Title: Probable xyloglucan endotransglucosylase/hydrolase protein 23 (XTH23) in Arabidopsis thaliana

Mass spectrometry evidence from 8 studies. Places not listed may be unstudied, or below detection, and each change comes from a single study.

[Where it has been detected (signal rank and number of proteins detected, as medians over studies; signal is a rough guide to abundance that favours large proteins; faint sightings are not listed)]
root; no. 3300 of 7300 (2 studies, 2600 to 4100)
seedling; no. 3900 of 6100 (1 study)
whole plant; no. 5300 of 10000 (1 study)

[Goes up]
snap33-1 mutant vs wild type [12-day-old Arabidopsis thaliana seedlings]: 22-fold (n=3)
var1-1 mutant vs wild type, under cold stress at 12 °C [whole Arabidopsis thaliana plants]: quantified only in var1 cold (n=3)
carbon starvation vs control with carbon [Arabidopsis thaliana Col-0 plants]: quantified only in carbon starvation (n=4)
carbon starvation vs control with carbon, in atg5 knockout [Arabidopsis thaliana plants]: 88-fold (n=4)
carbon starvation vs control with carbon, in atg8 nine-gene mutant [Arabidopsis thaliana plants]: quantified only in atg8 carbon starvation (n=4)

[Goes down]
24 h white light vs 0 h (etiolated) [whole seedlings of Arabidopsis thaliana Col-0 grown 3 days in the dark]: 2.4-fold (n=3)
72 h white light vs 0 h (etiolated) [whole seedlings of Arabidopsis thaliana Col-0 grown 3 days in the dark]: 2.2-fold (n=3)
48 h phosphate resupply vs continued phosphate starvation [shoots of Arabidopsis thaliana seedlings]: 1.7-fold (n=4)